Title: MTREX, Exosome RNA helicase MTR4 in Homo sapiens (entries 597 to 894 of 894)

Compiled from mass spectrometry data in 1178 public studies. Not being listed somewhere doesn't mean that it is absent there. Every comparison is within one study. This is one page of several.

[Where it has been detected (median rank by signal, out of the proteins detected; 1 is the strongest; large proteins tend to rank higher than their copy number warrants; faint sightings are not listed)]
- nasal epithelium ALI culture (Homo sapiens with Severe acute respiratory syndrome coronavirus 2): no. 2000 of 4300 (1 study)
- endothelial colony forming cells: no. 2800 of 8300 (1 study)
- liver endothelial cells: no. 2800 of 8400 (1 study)
- colorectal tumor: no. 2200 of 5100 (4 studies, 1200 to 2600)
- THP-1 cells (Homo sapiens with Mycobacterium marinum): no. 1700 of 3100 (1 study)
- epidermis of skin equivalent: no. 1900 of 3700 (1 study)
- pancreatic islets: no. 2100 of 4700 (3 studies, 1400 to 2300)
- vertebra: no. 2300 of 5700 (1 study)
- KGN cells: no. 2000 of 4100 (3 studies, 1400 to 3300)
- HFF-1 cells: no. 2100 of 4700 (4 studies, 1200 to 2700)
- CaOV3 cells: no. 2200 of 5000 (1 study)
- glioblastoma primary cells: no. 1800 of 3200 (1 study)
- EBC-1 cells: no. 2700 of 7100 (1 study)
- pancreatic tumor epithelium: no. 1800 of 3200 (1 study)
- umbilical cord blood: no. 1500 of 2200 (1 study)
- primary hepatocytes: no. 2300 of 5400 (2 studies, 2200 to 2500)
- brain organoids (Homo sapiens with Oropouche virus): no. 2300 of 5200 (1 study)
- liver metastasis: no. 2700 of 7000 (1 study)
- adrenal gland: no. 2700 of 6900 (2 studies, 2200 to 3200)
- mature monocyte-derived dendritic cells: no. 2000 of 3800 (1 study)
- bronchial epithelial cells (Homo sapiens with Severe acute respiratory syndrome-related coronavirus): no. 2400 of 5400 (1 study)
- skull bone marrow: no. 2200 of 4300 (1 study)
- adipose-derived stem cells: no. 1800 of 3100 (1 study)
- brain: no. 2600 of 6300 (1 study)
- stem cell-derived islets: no. 2200 of 4700 (1 study)
- blood outgrowth endothelial cells: no. 3000 of 8300 (1 study)
- aortic smooth muscle cells: no. 2400 of 5300 (1 study)
- HMEC-1 cells: no. 1900 of 3300 (1 study)
- monocyte-derived macrophages: no. 2500 of 5700 (6 studies, 1800 to 3300)
- adrenal medulla: no. 1600 of 2400 (1 study)
- anterior lens capsule: no. 2500 of 5500 (1 study)
- prefrontal cortex: no. 3100 of 8500 (1 study)
- head and neck squamous cell carcinoma tumor: no. 3200 of 9200 (1 study)
- bronchial epithelial cells: no. 2300 of 4600 (2 studies, 2000 to 2500)
- blood neutrophils: no. 2200 of 4500 (3 studies, 1300 to 3100)
- neuroepithelial stem cells: no. 1900 of 3200 (1 study)
- kidney: no. 2200 of 4500 (3 studies, 1600 to 2800)
- gingival fibroblasts (Homo sapiens with Human alphaherpesvirus 1): no. 2400 of 5200 (1 study)
- monocyte-derived mature dendritic cells (Homo sapiens with Human alphaherpesvirus 1): no. 2100 of 3900 (1 study)
- bronchial epithelial cells (Homo sapiens with Severe acute respiratory syndrome coronavirus 2): no. 2500 of 5400 (1 study)
- pelvis: no. 2500 of 5400 (1 study)
- colon goblet cells: no. 2800 of 6800 (1 study)
- spleen: no. 1900 of 3200 (1 study)
- MCF7-TR cells: no. 1900 of 3100 (1 study)
- choroid plexus organoids: no. 2800 of 6300 (1 study)
- thyroid gland: no. 2200 of 4100 (2 studies, 1800 to 2700)
- skin fibroblasts: no. 2300 of 4400 (7 studies, 1000 to 3300)
- monocyte-derived mature dendritic cells: no. 2200 of 3900 (1 study)
- MDA-MB-415 cells: no. 2200 of 4000 (1 study)
- mature monocyte-derived dendritic cells (Homo sapiens with human herpesvirus 1): no. 2100 of 3800 (1 study)
- teratoma: no. 2000 of 3400 (1 study)
- HCT-15 cells: no. 2700 of 5900 (2 studies, 1400 to 4000)
- dental pulp stem cells: no. 2300 of 4400 (1 study)
- oral squamous cell carcinoma: no. 2400 of 4600 (1 study)
- ileum: no. 2100 of 3500 (1 study)
- skin organoid epidermis: no. 3000 of 7100 (1 study)
- skull: no. 2500 of 5100 (1 study)
- microglia: no. 3000 of 7200 (1 study)
- meibomian gland carcinoma cells: no. 2200 of 3800 (1 study)
- liver: no. 2500 of 4900 (14 studies, middle half 1800 to 2900)
- intestinal organoid monolayers (Homo sapiens with microbial community): no. 2900 of 6300 (1 study)
- monocyte-derived mature dendritic cells (Homo sapiens with Human alphaherpesvirus 2): no. 2200 of 3900 (1 study)
- skin: no. 2300 of 4200 (6 studies, 1800 to 3100)
- temporal lobe: no. 2200 of 3800 (1 study)
- jejunal enteroids: no. 3000 of 6700 (1 study)
- 3D bone model: no. 2100 of 3300 (1 study)
- differentiated neurons: no. 2100 of 3200 (1 study)
- HFF-1 cells (Homo sapiens with Monkeypox virus): no. 2000 of 3000 (1 study)
- exocrine pancreas parenchyma: no. 2800 of 5900 (1 study)
- monocytes (Homo sapiens with Zika virus): no. 2000 of 2800 (1 study)
- urinary bladder: no. 2500 of 4600 (1 study)
- Tig120 fibroblasts: no. 2200 of 3500 (1 study)
- low-density neutrophils: no. 2200 of 3200 (1 study)
- coronary artery smooth muscle cells: no. 2400 of 4000 (1 study)
- olfactory mucosa: no. 2200 of 3300 (1 study)
- synovial fibroblasts: no. 3000 of 6000 (1 study)
- dentate gyrus: no. 2700 of 4900 (1 study)
- mature monocyte-derived dendritic cells (Homo sapiens with human herpesvirus 2): no. 2400 of 3800 (1 study)
- KURAMOCHI cells: no. 2800 of 5100 (1 study)
- HCC1937 cells: no. 2500 of 4100 (1 study)
- paraganglioma: no. 2300 of 3500 (1 study)
- heart left ventricle: no. 3300 of 6800 (2 studies, 3200 to 3300)
- hepatocyte spheroids: no. 2400 of 3700 (1 study)
- intracellular in epithelial cells (Pseudomonas aeruginosa with Homo sapiens): no. 2600 of 4200 (1 study)
- LGG275 astrocytoma cells: no. 2900 of 5300 (1 study)
- bone marrow mesenchymal stromal cells: no. 2800 of 4800 (2 studies, 2500 to 3000)
- cardiac microtissue: no. 2300 of 3300 (1 study)
- carotid atherosclerotic plaque: no. 2800 of 4400 (1 study)
- cultured adipocytes: no. 3300 of 6000 (1 study)
- thoracic aorta: no. 3600 of 6800 (1 study)
- jejunal enterocytes: no. 3500 of 6200 (1 study)
- white matter: no. 3700 of 6900 (1 study)
- pancreatic stroma: no. 3300 of 5300 (1 study)
- iPSC-derived midbrain dopaminergic neurons: no. 3700 of 6800 (2 studies, 3300 to 4100)
- germinal vesicle oocytes: no. 3500 of 6000 (1 study)
- myotubes: no. 3100 of 4800 (1 study)
- right atrium: no. 3300 of 5200 (1 study)
- jejunal mucosa: no. 3800 of 6400 (1 study)

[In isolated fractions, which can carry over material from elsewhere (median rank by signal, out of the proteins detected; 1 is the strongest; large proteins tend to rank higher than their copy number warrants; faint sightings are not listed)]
- RPE1 cells, chromatin: no. 82 of 4600 (1 study)
- Huh7 cells, nucleus: no. 79 of 4200 (1 study)
- HEK293 cells, chromatin: no. 150 of 4500 (1 study)
- K562 cells, NP-40-soluble fraction: no. 180 of 5400 (1 study)
- fibroblasts, nucleus: no. 210 of 6600 (1 study)
- fibroblasts, nucleus (Homo sapiens with Murine respirovirus): no. 220 of 6600 (1 study)
- Jurkat cells, nucleus: no. 150 of 1900 (1 study)
- HAP1 cells, nucleus: no. 180 of 2400 (1 study)
- HL-60 cells, nucleus: no. 150 of 1300 (1 study)
- pancreatic cancer cell lines, nucleus: no. 240 of 2800 (1 study)
- HEK293T cells, microsomes: no. 370 of 6400 (1 study)
- PC-3 cells, membranes: no. 340 of 4600 (1 study)
- naive pluripotent stem cells, chromatin: no. 380 of 5600 (1 study)
- BEAS-2B cells, nucleus: no. 320 of 3600 (1 study)
- Huh7 cells, cytoplasm: no. 400 of 5700 (1 study)
- KBM-7 cells, chromatin: no. 310 of 3200 (1 study)
- HCT116 cells, nucleoli: no. 180 of 970 (1 study)
- colorectal cancer cell lines, culture medium: no. 430 of 4100 (1 study)
- HEK293 cells, Sarkosyl-soluble fraction: no. 400 of 3300 (1 study)
- lung cancer cell lines, culture medium: no. 460 of 4100 (1 study)
- U2OS cells, nucleus: no. 350 of 2300 (2 studies, 270 to 440)
- U2OS cells, microtubule-enriched residue: no. 390 of 2800 (1 study)
- pancreatic cancer cell lines, culture medium: no. 480 of 4100 (1 study)
- U2OS cells, chromatin: no. 460 of 3600 (2 studies, 340 to 580)
- PNT2 cells, membranes: no. 420 of 3000 (1 study)
- DiFi cells, extracellular nanoparticles: no. 280 of 1300 (1 study)
- cancer-associated fibroblasts, culture medium: no. 500 of 4100 (1 study)
- HCT116 cells, nucleus: no. 440 of 3100 (4 studies, 120 to 1100)
- foreskin fibroblasts, nucleus: no. 540 of 4500 (1 study)
- rhabdomyosarcoma cells, membranes: no. 580 of 4500 (1 study)
- HEK293 cells, nucleus: no. 310 of 1200 (1 study)
- HEK293F cells, nucleus: no. 630 of 5100 (1 study)
- HEK293T cells, FUS droplets: no. 440 of 2400 (1 study)
- REH cells, nucleus: no. 340 of 1400 (1 study)
- HEK293 cells, polysome fractions 9-10: no. 530 of 2900 (1 study)
- MIA PaCa-2 cells, membranes: no. 480 of 2300 (1 study)
- SU-DHL-5 cells, chromatin: no. 610 of 3400 (1 study)
- HEK293 cells, nucleoplasm: no. 650 of 3700 (2 studies, 560 to 740)
- A549 cells, nucleus: no. 420 of 1500 (1 study)
- keratinocytes, integrin adhesion complexes: no. 420 of 1500 (1 study)
- HEK293 cells, cytosol: no. 670 of 3500 (1 study)
- SK-BR-3 cells, membranes: no. 560 of 2500 (1 study)
- JEG-3 cells, extracellular vesicles (Homo sapiens with Zika virus): no. 480 of 1600 (1 study)
- LoVo cells, extracellular vesicles: no. 540 of 2000 (1 study)
- HEK293F cells, sucrose cushion pellet: no. 550 of 2000 (1 study)
- HBEC34-KT cells, culture medium: no. 880 of 5000 (1 study)
- metastatic melanoma tissue, extracellular vesicles: no. 980 of 6000 (1 study)
- KM12L4a cells, culture medium: no. 690 of 2700 (1 study)
- MDS-L cells, nucleus: no. 720 of 2400 (1 study)
- AMO-1 cells, cell surface: no. 850 of 3300 (1 study)
- Expi293F cells, extracellular vesicles: no. 820 of 2900 (1 study)
- HEK293 cells, soluble fraction: no. 1000 of 4300 (1 study)
- HCT116 cells, cytoplasm: no. 890 of 3200 (1 study)
- kidney organoids, cellular fraction: no. 1000 of 4100 (1 study)
- IMR-90 cells, insoluble fraction: no. 1400 of 7300 (1 study)
- Jurkat cells, extracellular vesicles: no. 1100 of 4100 (2 studies, 810 to 1300)
- MDA-MB-231 cells, nucleus: no. 1200 of 4600 (1 study)
- RPMI 8226 cells, cell surface: no. 1000 of 3400 (1 study)
- fibroblasts, organelles: no. 1500 of 6700 (1 study)
- LAPC-4 cells, extracellular vesicles: no. 1600 of 5600 (1 study)
- fibroblasts, organelles (Homo sapiens with Murine respirovirus): no. 1800 of 6700 (1 study)
- engineered vascular tissue, ECM-enriched extract (guanidine): no. 2100 of 7800 (1 study)

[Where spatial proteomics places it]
- nucleus: U2OS cells, Flp-In 293 cells, liver, HEK293 cells, SGBS adipocytes, SGBS preadipocytes, THP-1 cells, iNeurons, CFBE41o- cells

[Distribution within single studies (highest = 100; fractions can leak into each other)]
- induced pluripotent stem cells 100, neural progenitor cells 32, cortical neurons 22
- induced pluripotent stem cells 100, embryoid bodies 94, foreskin fibroblasts 48
- A375 cells 100, RPMI-7951 cells 73, SH-4 cells 70, G-361 cells 69, down to SK-MEL-3 cells 48
- KYSE-270 cells 100, SU.86.86 cells 72, COR-L24 cells 42, TT cells 37
- 2102Ep cells 100, embryonic stem cells 68, foreskin fibroblasts 4
- PNT2 cells membranes 100, SK-BR-3 cells membranes 65, Caco-2 cells membranes 13
- MKN cells 100, NUGC cells 76, HFE cells 48
- induced pluripotent stem cells 100, iPSC-derived endothelial cells 30, HUVEC 25
- stromal vascular fraction 100, white adipose tissue 31
- K562 cells 100, U2OS cells 45, Jurkat cells 44, HEK293 cells 41, down to GAMG cells 17
- A2780 cells 100, ES-2 cells 97, JHOC-5 cells 84, IGROV1 cells 74, down to KURAMOCHI cells 37
- fractions of MDA-MB-231 cells: small extracellular vesicles 100, large extracellular vesicles 67, blebbisomes 49, motile vesicles 33

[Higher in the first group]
- esophageal biopsies from humans; Barrett's esophagus vs normal esophagus: 2.4x (n=5)
- extracellular vesicles from human HEK-293T cells; TSPAN3 overexpression vs CD63 overexpression: 2.4x (n=3)
- human HEK293T cells; MG132 vs DMSO in cysteine-free medium: 1.6x (n=4)
- human HFF-1 foreskin fibroblasts; HCMV infection (72 h) vs mock, in wild-type cells: 1.7x (n=4)
- human HFF-1 foreskin fibroblasts; HCMV infection (72 h) vs mock, in ZAP knockout cells: 1.8x (n=4)
- human induced pluripotent stem cells 201B7 vs human dermal fibroblasts HDF1388 in culture; iPSC 201B7 vs parental dermal fibroblasts: 3.9x (n=3)
- liver tissue from patients with hepatocellular carcinoma; hepatocellular carcinoma tumor vs adjacent non-tumor tissue: 1.8x (n=124)
- formalin-fixed paraffin-embedded liver tissue from patients with hepatocellular carcinoma; lymphocyte-rich hepatocellular carcinoma vs adjacent normal tissue: 2x (n=13)
- extracellular vesicles secreted by human MOLM-14 acute myeloid leukemia cells; 100 nM crenolanib vs DMSO control: 1.3x (n=3)
- extracellular vesicles secreted by human MOLM-14 acute myeloid leukemia cells; 10 nM crenolanib plus 50 nM HPI-1 vs DMSO control: 1.4x (n=3)
- formalin-fixed paraffin-embedded pancreas tissue from people; pancreatoblastoma vs normal: 1.5x (n=9)
- human induced pluripotent stem cell-derived retinal pigment epithelium monolayers; 12 h after enzymatic dissociation vs undissociated monolayer: 1.5x (n=3)
- human induced pluripotent stem cell-derived retinal pigment epithelium monolayers; 48 h after enzymatic dissociation vs undissociated monolayer: 1.5x (n=3)
- culture supernatant of human THP-1 cells; TNF plus cycloheximide (24 h) vs before treatment: 1.8x (n=4)

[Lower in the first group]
- human 1BR3-hTERT immortalized fibroblasts; 6 Gy irradiation (48 h) vs untreated, in PBRM1 knockout cells: 1.4x (n=2)
- human 22Rv1 prostate cancer cells vs human RWPE-1 benign prostate epithelial cells; 22Rv1 prostate cancer cells vs benign RWPE-1 cells, both in MEM: 1.7x (n=3)
- human A375 melanoma cells; 6-thioguanine vs untreated, in parental cells: 3.3x (n=3, technical repeats)
- human A375 melanoma cells; vemurafenib (24 h) vs untreated: 1.5x (n=3)
- human cerebral organoids derived from stem cells; day 70 vs day 0 of differentiation: 1.5x (n=4)
- human cerebral organoids derived from stem cells; day 120 vs day 0 of differentiation: 1.6x (n=4)
- 10-week cortical organoids differentiated from human induced pluripotent stem cells vs human induced pluripotent stem cells (UCLiOO017-A-1 line); cortical organoids (IDMA medium) vs undifferentiated iPSCs: 4.5x (n=3)
- 10-week cortical organoids differentiated from human induced pluripotent stem cells vs human induced pluripotent stem cells (UCLiOO017-A-1 line); cortical organoids (BrainPhys medium) vs undifferentiated iPSCs: 10x (n=3)
- normal human dermal fibroblasts cultured in vitro; conversion into adipocyte-like cells vs non-converted fibroblasts: 10x (n=6)
- human neocortex-derived neuroepithelial stem cell cultures; 90 days of differentiation vs undifferentiated stem cells: 1.9x (n=3)
- human neocortex-derived neuroepithelial stem cell cultures; 120 days of differentiation vs undifferentiated stem cells: 2.3x (n=2)
- conditioned medium of human DiFi colorectal cancer cells; 3D bioreactor vs 2D plate culture, exomeres: 9.9x (n=3)
- conditioned medium of human DiFi colorectal cancer cells; 3D bioreactor vs 2D plate culture, supermeres: quantified only in Supermere 2D (n=3)
- embryoid bodies differentiated from human H9 embryonic stem cells vs human H9 embryonic stem cells; embryoid body differentiation vs undifferentiated stem cells: 1.3x (n=3)
- lysosomes purified from human HEK293T cells; LYSET knockout vs wild type: 3.5x (n=3)
- human induced pluripotent stem cells undergoing hepatogenic differentiation; day 12 of hepatogenic differentiation vs day 0 undifferentiated: 3x (n=4)
- human induced pluripotent stem cells undergoing hepatogenic differentiation; day 12 of HC3X differentiation vs day 0 undifferentiated: 3.1x (n=4)
- human induced pluripotent stem cells undergoing hepatogenic differentiation; day 20 of HC3X differentiation vs day 0 undifferentiated: 4.6x (n=4)
- human HT-1080 fibrosarcoma cells; miR-940 overexpression vs control pre-miR transfection: 1.6x (n=4)
- human hTERT RPE-1 retinal pigment epithelial cells; ionizing radiation-induced senescence vs proliferating cells: 3x (n=4)
- human imBMEP-A immortalized bone marrow erythroid progenitor cells; day 7 vs day 0 of differentiation: 3x (n=8)
- NP-40-insoluble fraction of human IMR90 lung fibroblasts; replicative senescent vs proliferative, both ATP-supplemented: 1.5x (n=4)
- proliferative early-passage human IMR90 lung fibroblasts; Inflachromene (5 days) vs untreated: 1.9x (n=3)
- induced hepatocytes differentiated from human iPSCs in culture vs human induced pluripotent stem cells; induced hepatocytes vs iPSCs, both control: 1.7x (n=5)
- human hiPSC-derived Ngn2-induced neurons vs human hiPSCs; Ngn2-induced neurons (18 days) vs hiPSCs: 3.8x (n=2)
- H9 human embryonic stem cells differentiating into induced neurons by NGN2 induction; day 4 vs day 0 of neuronal differentiation: 1.4x (n=2)
- H9 human embryonic stem cells differentiating into induced neurons by NGN2 induction; day 6 vs day 0 of neuronal differentiation: 1.5x (n=2)
- H9 human embryonic stem cells differentiating into induced neurons by NGN2 induction; day 8 vs day 0 of neuronal differentiation: 1.9x (n=2)
- H9 human embryonic stem cells differentiating into induced neurons by NGN2 induction; day 10 vs day 0 of neuronal differentiation: 2.1x (n=2)
- H9 human embryonic stem cells differentiating into induced neurons by NGN2 induction; day 12 vs day 0 of neuronal differentiation: 1.9x (n=2)
- human iPSC-derived NGN2-induced glial-free excitatory neurons (igNeurons) differentiated from iPSCs; 9 days of differentiation vs undifferentiated iPSCs: 5x (n=3)
- human iPSC-derived NGN2-induced glial-free excitatory neurons (igNeurons) differentiated from iPSCs; day 40 neurons vs undifferentiated iPSCs: 20x (n=3)
- human iPSC-derived cells carrying doxycycline-inducible NGN2, cultured feeder-free; day 7 of neuronal induction vs undifferentiated iPSCs: 3.6x (n=3)
- human iPSC-derived cells carrying doxycycline-inducible NGN2, cultured feeder-free; day 14 of neuronal induction vs undifferentiated iPSCs: 4x (n=3)
- human iPSC-derived cardiomyocytes; day 60 vs day 5 of maturation, wild type: 3.7x (n=3)
- human iPSC-derived cardiomyocytes; day 60 vs day 5 of maturation, cTnC D65A mutant: 2x (n=3)
- human iPSC-derived endothelial cells vs human induced pluripotent stem cells; iPSC-derived endothelial cells (day 21) vs undifferentiated iPSCs: 3x (n=3)
- human induced pluripotent stem cells differentiated into keratinocytes in culture; day 17 of differentiation vs day 0: 2.4x (n=5)
- human KOLF2.1J iPSCs differentiated into neurons in culture; day 7 of neuronal differentiation vs undifferentiated iPSCs: 2x (n=5)
- human KOLF2.1J iPSCs differentiated into neurons in culture; day 10 of neuronal differentiation vs undifferentiated iPSCs: 3x (n=5)
- human KOLF2.1J iPSCs differentiated into neurons in culture; day 14 of neuronal differentiation vs undifferentiated iPSCs: 3.3x (n=5)
- human KOLF2.1J iPSCs differentiated into neurons in culture; day 21 of neuronal differentiation vs undifferentiated iPSCs: 3.6x (n=5)
- human KOLF2.1J iPSCs differentiated into neurons in culture; day 28 of neuronal differentiation vs undifferentiated iPSCs: 4x (n=5)
- human NGN3-inducible iPSC-derived neurons (NGN3m line) differentiated in culture; day 5 vs day 0 of doxycycline-induced NGN3 differentiation: 1.5x (n=3)
- human Ff-I01 iPSCs differentiated into hepatocyte-like cells in 2D culture; day 11 of differentiation vs day 0 iPSCs: 1.6x (n=3)
- human Ff-I01 iPSCs differentiated into hepatocyte-like cells in 2D culture; day 13 of differentiation vs day 0 iPSCs: 1.9x (n=3)
- human Ff-I01 iPSCs differentiated into hepatocyte-like cells in 2D culture; day 17 of differentiation vs day 0 iPSCs: 1.8x (n=2)
- human Ff-I01 iPSCs differentiated into hepatocyte-like cells in 2D culture; day 21 of differentiation vs day 0 iPSCs: 2.1x (n=3)
- human jejunal enteroids derived from adult stem cells; apical-out suspension culture vs Matrigel culture, both in differentiation medium for 6 days: 1.7x (n=4)
- lysosomes isolated by Lyso-IP from human K562 CRISPRi cells (total lysosomal extract); MYLIP knockdown vs non-targeting control: 1.4x (n=3)
- lysosomes isolated by Lyso-IP from human K562 CRISPRi cells (total lysosomal extract); ATP6V1E1 knockdown vs non-targeting control: 2.3x (n=3)
- immortalized human KM155C25 skeletal muscle satellite cells; differentiation day 4 (96 h) vs proliferating myoblasts (day -1): 1.3x (n=3)
- human LNCaP prostate cancer cells vs human RWPE-1 benign prostate epithelial cells; LNCaP prostate cancer cells vs benign RWPE-1 cells, both in MEM: 1.9x (n=3)
- human LNCaP cells grown in charcoal-stripped serum medium; 10 nM R1881 vs ethanol vehicle: 1.7x (n=3)
- human LUHMES cells differentiated towards neurons in culture; day 15 of differentiation vs day 0, wild type: 2.9x (n=3)
- human MDA-MB-231 breast cancer cells; palbociclib (7 days) vs DMSO, in serum-containing medium: 1.9x (n=2)
- human MDA-MB-231 breast cancer cells; palbociclib (7 days) vs DMSO, serum-free medium for the last 24 h: 1.8x (n=3)
- human MDA-MB-231 triple-negative breast cancer cells; radioresistant vs parental (radiosensitive): 2.6x (n=3)
- neural progenitor cells differentiated from human induced pluripotent stem cells vs human induced pluripotent stem cells; neural progenitor cells vs pluripotent stem cells: 3.1x (n=6)
- 3D neural stem cell spheroids derived from human SBAD2 iPSCs by neural induction vs human SBAD2 induced pluripotent stem cells; day 21 neural stem cells vs day 0 iPSCs: 1.7x (n=5)
- human PaTu-8988T pancreatic cancer cells; 5 uM brequinar (24 h) vs DMSO: 1.3x (n=3)
- human PC3 prostate cancer cells vs human RWPE-1 benign prostate epithelial cells; PC3 prostate cancer cells vs benign RWPE-1 cells, both in MEM: 2.6x (n=3)
- human ReNcell neural stem cells differentiated into neurons; day 3 vs day 0 of neuronal induction, 2D culture: 2.1x (n=2)
- human ReNcell neural stem cells differentiated into neurons; day 8 vs day 0 of neuronal induction, 2D culture: 2.6x (n=2)
- human ReNcell neural stem cells differentiated into neurons; day 18 vs day 0 of neuronal induction, 2D culture: 2.9x (n=2)
- human ReNcell neural stem cells differentiated into neurons; day 3 vs day 0 of neuronal induction, 3D culture: 1.7x (n=2); this study has 2 more such comparisons
- human RPE1 cells arrested in G1 with palbociclib; palbociclib 6 days vs 2 days: 1.5x (n=3)
- human RPE1 cells arrested in G1 with palbociclib; palbociclib alone (enlarged) vs palbociclib plus Torin1 for 6 days: 1.4x (n=3)
- human SH-SY5Y neuroblastoma cells; differentiation for 10 days vs undifferentiated, wild type: 1.5x (n=3)
- human THP-1 monocytic cells; 40 nM bis-HTE-dd-cGAMP for 18 h vs untreated: 1.5x (n=4)
- human U937 promonocytic cells; DON vs untreated: 1.4x (n=3)
- human U937 promonocytic cells; DON plus prostratin vs untreated: 1.4x (n=3)
- human WI-38 fibroblast cells; aging vs control: 2.8x

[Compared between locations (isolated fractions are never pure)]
- Homo sapiens; embryonal carcinoma cells vs foreskin fibroblasts: 23x higher (n=3)
- Homo sapiens A549 cells; late vs early endosomes, infected without amphotericin B: 1.5x lower (n=3)
- Homo sapiens CD4+ T cells; nucleus vs cytosol, resting cells: 4.1x higher (n=3)
- cortical brain tissue of healthy adult humans; isolated cerebral vessels vs bulk cortical tissue: 2.7x higher (n=4)
- Homo sapiens cultured cells; nucleus vs cytoplasm in mock-infected cells: 16x higher (n=4)
- conditioned medium of human DiFi colorectal cancer cells; supermeres vs extracellular vesicle pellet, 3D culture: quantified only in EV pellet 3D (n=3)
- Homo sapiens; embryonic stem cells vs foreskin fibroblasts: 17x higher (n=3)
- Homo sapiens; fibroblasts vs iPSCs: 1.9x lower (n=3)
- Homo sapiens; foreskin fibroblasts vs H9 embryonic stem cells: 1.6x lower (n=3)
- Homo sapiens; foreskin fibroblasts vs HS980 embryonic stem cells: 1.6x lower (n=3)
- Homo sapiens foreskin fibroblasts; nuclear vs cytoplasmic fraction, mock-infected: 21x higher (n=3)
- Homo sapiens HEK293F cells; nuclear fraction vs cytoplasmic fraction: 4.9x higher (n=4)
- Homo sapiens; HT-29 cells vs iPSCs: 1.3x lower (n=3)
- Homo sapiens; Huh-7 Lunet hepatoma cells vs HEK293 cells: 2.1x lower (n=4)
- Homo sapiens; HUVECs vs iPSCs: 3.5x lower (n=3)
- Homo sapiens iPSC-derived cortical neurons; neurites vs somata, wild-type ZNF804A: 1.9x lower (n=5)
- Homo sapiens; KURAMOCHI vs OVSAHO cells: 1.9x lower (n=6)
- Homo sapiens; KURAMOCHI vs NIHOVCAR3 cells: 2x lower (n=6)
- Homo sapiens; KURAMOCHI vs CAOV3 cells: 1.5x lower (n=6)
- sorted cells of the IDH1-mutant astrocytoma-derived line LGG275 after growth factor withdrawal; CD44-negative GLAST-negative oligodendrocyte-like cells vs CD44-positive GLAST-positive astrocyte-like cells: 1.7x higher (n=3)
- Homo sapiens; MCF-7 vs HEK293 cells: 1.9x lower (n=3)
- extracellular vesicles from human MDA-MB-231 breast cancer cells; MoVes vs small EVs: 2.9x lower (n=3)
- human neural stem cells; nucleus vs whole cell input: 1.6x higher (n=4)
- human neural stem cells; nucleus vs cytosol: 1.6x higher (n=4)
- Homo sapiens; stroma vs tumor epithelium: 2.1x lower (n=15)
- Homo sapiens; PC3 vs 22RV1 cells, both vehicle controls in full medium: 1.6x higher (n=2)
- human SW480 colorectal cancer cells; small extracellular vesicles vs cell lysate: quantified only in SW480 lysate (n=3)
- human SW480 colorectal cancer cells; small membrane-bound remnants vs cell lysate: 2.2x lower (n=3)
- Homo sapiens trophectoderm stem cells; extruded nanovesicles vs whole cell lysate: 1.9x lower (n=5)
- Homo sapiens; whole adipose tissue vs stromal vascular fraction: 2.9x lower (n=7)

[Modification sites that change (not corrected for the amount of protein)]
- K1022 acetylation (P42285): human HAP1 cells; HDAC3 knockout with catalytically inactive HDAC3 vs wild type: 1.5x higher (n=3)
- K43 acetylation (P42285): human HAP1 cells; HDAC3 knockout with catalytically inactive HDAC3 vs wild type: 1.4x higher (n=3)
- K51 acetylation (P42285): human HAP1 cells; MS-275 (3 µM, 24 h) vs untreated: 1.4x lower (n=3)
- S40 phosphorylation (P42285): human BL-2 Burkitt lymphoma cells; 30 min anti-IgM stimulation vs unstimulated, both with DMSO solvent: 1.8x lower (n=2)
- S40 phosphorylation (P42285): human pancreatic ductal adenocarcinoma cells; copanlisib (24 h) vs vehicle control (24 h): 2.1x lower (n=3)
- S40 phosphorylation (P42285): human pancreatic ductal adenocarcinoma cells; copanlisib plus subasumstat (24 h) vs vehicle control (24 h): 1.9x lower (n=3)
- S40 phosphorylation (P42285): human pluripotent stem cells differentiating into cerebral organoids; 4 days vs 0 min of differentiation: 1.7x lower (n=4)
- S40 phosphorylation (P42285): human pluripotent stem cells differentiating into cerebral organoids; 8 days vs 0 min of differentiation: 1.6x lower (n=4)